== Rexo2 – Oligoribonuclease, mitochondrial, Mus musculus (entries 1 to 184 of 368) ==

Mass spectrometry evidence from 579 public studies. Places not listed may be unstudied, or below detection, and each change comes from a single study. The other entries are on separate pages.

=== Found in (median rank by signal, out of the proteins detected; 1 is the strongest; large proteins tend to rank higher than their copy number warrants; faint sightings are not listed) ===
γδT17 cells [#500 of 6100 (1 study)]
mast cells [#540 of 6600 (1 study)]
pancreatic epithelial cells [#570 of 5400 (1 study)]
tenocytes [#740 of 6200 (1 study)]
B16 cells [#860 of 5600 (1 study)]
cortical astrocytes [#940 of 6500 (1 study)]
gonadal adipose tissue [#960 of 6400 (1 study)]
large intestine [#1100 of 7300 (1 study)]
RAW264.7 cells (Mus musculus with Streptococcus suis) [#660 of 2800 (1 study)]
sciatic nerve [#1000 of 6400 (5 studies, 190 to 1400)]
T-cell blasts [#820 of 4100 (1 study)]
round spermatids [#1000 of 6100 (2 studies, 760 to 1300)]
paw skin [#1100 of 6900 (2 studies, 900 to 1400)]
sublingual gland [#850 of 3900 (1 study)]
bone marrow [#1200 of 7600 (2 studies, 900 to 1500)]
pancreas [#1200 of 7400 (2 studies, 930 to 1500)]
submandibular gland [#870 of 3900 (1 study)]
renal proximal tubule cells [#630 of 2000 (1 study)]
midbrain [#1000 of 5100 (1 study)]
gonadal white adipocytes [#1300 of 7600 (1 study)]
alveolar macrophages [#930 of 4000 (1 study)]
leukemia stem cells [#1200 of 6100 (2 studies, 410 to 1900)]
C2C12 myoblasts [#650 of 1700 (1 study)]
Pfa1 cells [#1000 of 4100 (1 study)]
spermatogonia [#1200 of 5900 (2 studies, 1100 to 1400)]
reticulocytes [#730 of 2000 (1 study)]
RAW264.7 cells [#1200 of 5300 (3 studies, 1100 to 1400)]
BMA3.1A7 cells [#1200 of 5500 (1 study)]
C2C12 cells [#1300 of 6100 (2 studies, 1200 to 1300)]
splenic red pulp macrophages [#1300 of 6400 (1 study)]
sperm [#1100 of 4200 (3 studies, 690 to 2300)]
visceral adipose tissue [#1400 of 6300 (2 studies, 1300 to 1500)]
T cells [#1300 of 6100 (3 studies, 1200 to 2200)]
CD8+ T cells [#1400 of 6500 (15 studies, middle half 1100 to 1800)]
CD4+ T cells [#1300 of 6100 (9 studies, middle half 830 to 1800)]
calvarial osteoblasts [#1200 of 4800 (1 study)]
preCFU-E bone marrow progenitors [#1200 of 4400 (1 study)]
lens [#980 of 3100 (2 studies, 880 to 1100)]
superior mesenteric artery [#870 of 2400 (1 study)]
saliva [#940 of 2700 (1 study)]
marginal zone B cells [#1300 of 4900 (1 study)]
splenic marginal zone B cells [#1300 of 4900 (1 study)]
induced regulatory T cells [#1100 of 3800 (1 study)]
primary hepatocytes [#1300 of 4900 (2 studies)]
hippocampal neurons [#1600 of 7300 (2 studies, 1500 to 1600)]
stomach [#1600 of 7700 (3 studies, 970 to 1800)]
NIH-3T3 cells [#1200 of 4600 (8 studies, middle half 980 to 1500)]
spleen [#1500 of 6600 (11 studies, middle half 1100 to 1700)]
Th2 cells [#1600 of 7200 (2 studies, 790 to 2400)]
MutuDC cells [#1500 of 6400 (1 study)]
LLC cells [#1400 of 5500 (1 study)]
epididymal white adipose tissue [#1300 of 4800 (5 studies, 860 to 1700)]
GT1-7 cells [#1200 of 3700 (1 study)]
bone marrow-derived macrophages [#1500 of 5600 (10 studies, middle half 1300 to 1600)]
granulosa cells [#1100 of 3200 (1 study)]
C2C12 myotubes [#1200 of 3700 (4 studies, 690 to 2600)]
lens fiber cells [#960 of 2300 (1 study)]
back skin dermis [#880 of 1900 (1 study)]
bEnd.3 cells [#1500 of 5300 (2 studies, 1400 to 1600)]
abscess interface (Mus musculus with Staphylococcus aureus) [#960 of 2200 (1 study)]
Hoxb8-derived macrophages [#1500 of 5100 (2 studies, 1400 to 1500)]
embryonic fibroblasts [#1500 of 5300 (24 studies, middle half 1200 to 1800)]
pancreatic beta cells [#1100 of 2700 (2 studies, 220 to 1900)]
lung [#1700 of 6300 (14 studies, middle half 1300 to 2500)]
NCU10K cells [#1300 of 3600 (1 study)]
neuroblastoma tumor [#1900 of 8200 (2 studies, 1100 to 2800)]
adipose tissue [#1700 of 6500 (1 study)]
iKras PDAC cells [#1500 of 5100 (1 study)]
immortalized bone marrow-derived macrophages [#1400 of 4400 (5 studies, 760 to 3200)]
podocytes [#1900 of 7400 (1 study)]
gastrocnemius muscle [#1400 of 4100 (3 studies, 1300 to 2000)]
osteoclasts [#1300 of 3400 (1 study)]
cultured microglia [#1800 of 7000 (1 study)]
aortic arch [#980 of 1900 (2 studies, 900 to 1100)]
hepatoma cells [#2100 of 8600 (1 study)]
cortex [#1800 of 6700 (1 study)]
testis [#1700 of 5500 (8 studies, middle half 1400 to 2600)]
bone marrow-derived dendritic cells (Mus musculus with Murine coronavirus) [#1100 of 2600 (1 study)]
cytotoxic T cells [#1800 of 6600 (5 studies, 1400 to 2000)]
B16-F10 cells [#2000 of 7400 (1 study)]
BV-2 cells [#1800 of 6200 (3 studies, 170 to 2300)]
MII oocytes [#1700 of 5200 (2 studies, 930 to 2400)]
late 2-cell embryo [#1700 of 5200 (2 studies, 1100 to 2300)]
dorsal root ganglion [#2100 of 7900 (3 studies, 1300 to 2700)]
activated T cells [#1100 of 2300 (1 study)]
skin fibroblasts [#1700 of 5400 (1 study)]
spinal cord [#1400 of 3500 (3 studies, 990 to 1500)]
cortical cultures (Mus musculus with Human alphaherpesvirus 1) [#1500 of 4100 (1 study)]
brown adipose tissue [#1600 of 4700 (8 studies, middle half 1200 to 2100)]
naive CD4+ T cells [#1300 of 3100 (1 study)]
oocytes [#1400 of 3700 (3 studies, 1200 to 1900)]
hepatocytes [#1500 of 3900 (5 studies, 620 to 2800)]
astrocytes [#2000 of 6800 (2 studies, 1000 to 2900)]
bone marrow-derived macrophages (Mus musculus with Mycobacterium avium) [#1100 of 2100 (1 study)]
Ba/F3 cells [#1600 of 4300 (2 studies, 1100 to 2000)]
E0771 cells [#1800 of 6000 (1 study)]
colon (Mus musculus with Citrobacter rodentium) [#1600 of 4700 (1 study)]
cancer-associated fibroblasts [#1800 of 5500 (1 study)]
fibroblasts [#1900 of 6400 (2 studies, 1100 to 2700)]
ovary [#2000 of 6900 (2 studies, 1000 to 2900)]
kidney tubules [#1900 of 6100 (2 studies, 1700 to 2100)]
late 1-cell embryo [#1700 of 5200 (2 studies, 1200 to 2300)]
lung neutrophils [#1500 of 3800 (1 study)]
subcutaneous adipose tissue [#1900 of 6200 (2 studies, 1300 to 2500)]
hematopoietic progenitor cells [#2000 of 6600 (1 study)]
NSC-34 cells [#1900 of 6300 (1 study)]
lymph node fibroblastic reticular cells [#1300 of 2800 (1 study)]
ear dermis [#1100 of 2000 (1 study)]
prostate [#1400 of 3100 (2 studies, 1300 to 1400)]
cortical cultures [#1600 of 4200 (1 study)]
muscle-tendon junction [#1500 of 3400 (1 study)]
rectus femoris muscle [#1300 of 2700 (1 study)]
aorta [#1600 of 4000 (4 studies, 850 to 3000)]
subcutaneous white adipose tissue [#2000 of 6100 (3 studies, 1000 to 2600)]
colon [#1400 of 3300 (12 studies, middle half 1100 to 1500)]
lymph node T cells [#2100 of 7000 (1 study)]
small cell lung cancer cells [#1900 of 5700 (1 study)]
bone marrow-derived dendritic cells [#1400 of 2900 (2 studies, 1200 to 1500)]
lung fibroblasts [#2100 of 7100 (1 study)]
CLU177 cells [#1600 of 4100 (1 study)]
jejunum [#2200 of 7600 (2 studies, 910 to 3600)]
pancreatic islets [#2200 of 7200 (4 studies, 1600 to 2600)]
soleus muscle [#1800 of 4800 (5 studies, 1500 to 2000)]
muscle stem cells [#2000 of 5900 (2 studies)]
cerebellum [#2100 of 6600 (5 studies, 1800 to 2400)]
macrophages [#1900 of 5500 (2 studies, 1700 to 2100)]
mammary tumor cells [#1400 of 2800 (2 studies, 1000 to 1700)]
pluripotent stem cells [#2200 of 7000 (1 study)]
J774A.1 cells [#2000 of 5900 (1 study)]
intestine [#2000 of 6000 (4 studies, 1100 to 3000)]
liver [#1900 of 5200 (67 studies, middle half 1500 to 2400)]
spinal cord macrophages [#2400 of 8400 (1 study)]
pulmonary artery smooth muscle cells [#1200 of 2200 (1 study)]
naive CD8+ T cells [#1800 of 4700 (2 studies, 830 to 2800)]
skin [#1400 of 2600 (4 studies, 110 to 1500)]
pericytes [#1900 of 5000 (1 study)]
dentate gyrus [#1600 of 3800 (2 studies, 1600 to 1700)]
forebrain excitatory neurons [#1800 of 4700 (1 study)]
spleen T cells [#1500 of 3300 (1 study)]
femur [#2100 of 6200 (1 study)]
neural stem cells [#2200 of 6500 (2 studies, 1700 to 2700)]
pancreatic cancer cells [#2300 of 7100 (1 study)]
liver-recruited macrophages [#1800 of 4600 (1 study)]
N9 microglia [#2200 of 6300 (1 study)]
distal colon [#2100 of 6000 (1 study)]
oocytes and preimplantation embryos [#1400 of 2600 (1 study)]
reprogrammed hepatocytes [#1700 of 3800 (1 study)]
morula [#1800 of 4300 (2 studies, 1100 to 2600)]
IMG microglial cells [#2400 of 7700 (2 studies, 2000 to 2900)]
microglia [#2100 of 6000 (9 studies, middle half 1600 to 2800)]
diaphragm [#2200 of 6100 (1 study)]
kidney [#2200 of 5900 (13 studies, middle half 1700 to 3000)]
brain endothelial cells [#2000 of 4900 (4 studies, 1600 to 2500)]
muscle [#1700 of 3500 (2 studies, 1600 to 1800)]
immortalized macrophages [#1700 of 3400 (2 studies, 970 to 2300)]
CT26 cells [#1300 of 2100 (1 study)]
tendon [#1700 of 3600 (1 study)]
preosteoclasts [#2100 of 5600 (1 study)]
pelvis [#2300 of 6100 (1 study)]
MEF cells [#2100 of 5100 (1 study)]
kidney glomerulus [#2700 of 8800 (1 study)]
forearm bone [#2300 of 6400 (1 study)]
medial prefrontal cortex [#1400 of 2400 (1 study)]
AML12 cells [#1900 of 4100 (3 studies, 1800 to 2200)]
heart [#1900 of 4200 (23 studies, middle half 1700 to 2100)]
glomerulus [#2300 of 6200 (4 studies, 1200 to 2900)]
prefrontal cortex [#2200 of 5600 (4 studies, 2000 to 2400)]
preMegE bone marrow progenitors [#1900 of 4200 (1 study)]
kidney medullary cells [#1900 of 4200 (1 study)]
activated splenocytes [#2100 of 5000 (1 study)]
cardiomyocytes [#2200 of 5800 (2 studies, 2100 to 2400)]
ileum [#2300 of 6100 (1 study)]
skeletal muscle [#1800 of 3600 (13 studies, middle half 1400 to 2000)]
full-grown oocytes [#1900 of 3800 (2 studies, 1700 to 2000)]
small intestine [#2300 of 6000 (2 studies, 2200 to 2500)]
neocortex [#2200 of 5100 (1 study)]
left ventricle [#2100 of 4900 (4 studies, 950 to 2400)]
Paneth cells (Mus musculus with Salmonella enterica) [#2100 of 4600 (1 study)]
forepaw [#1800 of 3500 (1 study)]
KPK cells [#1900 of 3700 (1 study)]
proximal colon [#2400 of 5900 (1 study)]
spermatocytes [#2600 of 7000 (1 study)]
right atrium [#2300 of 5500 (1 study)]
peritoneal exudate cells [#2100 of 4700 (1 study)]